== Fut11 – Alpha-(1,3)-fucosyltransferase, Cricetulus griseus ==

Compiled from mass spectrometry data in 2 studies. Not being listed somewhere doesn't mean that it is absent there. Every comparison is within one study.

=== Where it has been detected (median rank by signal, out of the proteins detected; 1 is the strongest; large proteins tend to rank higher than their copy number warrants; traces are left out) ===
- CHO-K1GS cells [no. 2200 of 4700 (1 study)]
- CHO-K1 cells [no. 2700 of 5000 (2 studies, 2600 to 2800)]

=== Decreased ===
- stationary phase (168 h) vs exponential growth phase (96 h) [non-antibody-producing CHO-K1GS cells grown in shake-flask culture]: 2-fold (n=4)